# Kndc1 (Kinase non-catalytic C-lobe domain-containing protein 1) in Mus musculus [Q0KK55]

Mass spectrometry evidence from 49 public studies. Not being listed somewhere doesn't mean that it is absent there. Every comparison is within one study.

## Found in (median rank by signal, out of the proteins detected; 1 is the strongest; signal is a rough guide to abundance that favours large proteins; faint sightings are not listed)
* thalamus — rank 1500 of 8800 (1 study)
* cortical GFP-negative cells — rank 1700 of 3900 (2 studies, 900 to 2600)
* astrocytes — rank 2300 of 6200 (1 study)
* spinal cord — rank 2700 of 5300 (2 studies, 1900 to 3500)
* hypothalamus — rank 3200 of 7100 (3 studies, 2700 to 4600)
* cortical neurons — rank 3700 of 8600 (1 study)
* pelvis — rank 3100 of 6100 (1 study)
* hippocampus — rank 3300 of 6000 (7 studies, 2000 to 4600)
* cerebral cortex — rank 3400 of 6500 (4 studies, 3000 to 3900)
* cerebellum — rank 3400 of 6000 (3 studies, 2300 to 3900)
* brain — rank 3600 of 6600 (16 studies, middle half 2600 to 4000)
* femur — rank 3800 of 6200 (1 study)
* striatum — rank 4500 of 8300 (2 studies, 3700 to 5200)
* forearm bone — rank 3900 of 6400 (1 study)
* prefrontal cortex — rank 4000 of 6200 (1 study)
* brain endothelial cells — rank 4500 of 7200 (1 study)
* primary neurons — rank 5300 of 9200 (1 study)
* hippocampal neurons — rank 5000 of 8000 (1 study)
* liver — rank 6000 of 11000 (1 study)
* forebrain — rank 5300 of 7600 (1 study)
* kidney — rank 6500 of 11000 (1 study)

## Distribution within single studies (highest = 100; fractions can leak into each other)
* cerebellum 100, hippocampus 60, cerebral cortex 43
* brain 100, liver 29, kidney 23
* dorsal spinal cord 100, dorsal root ganglion 25

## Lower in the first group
* spared nerve injury vs sham, 10 days after surgery — L3-5 dorsal root ganglia of 12-week-old male mice — 1.7x (n=6)

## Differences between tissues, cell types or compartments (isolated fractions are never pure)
* GFP-positive interneurons vs GFP-negative cells, both from sham mice — Mus musculus — 1.6x higher (n=6)
* dorsal spinal cord vs dorsal root ganglia — Mus musculus — 4.1x higher (n=6)
* kidney vs brain — Mus musculus — 4.4x lower (n=2)
* liver vs brain — Mus musculus — 3.4x lower (n=2)

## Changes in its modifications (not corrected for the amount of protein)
* S870 phosphorylation (Q0KK55): pilocarpine-induced status epilepticus vs mock treatment, both 4 h after, diazepam given to both — hippocampus of adult male C57BL/6N mice — 1.4x higher (n=4)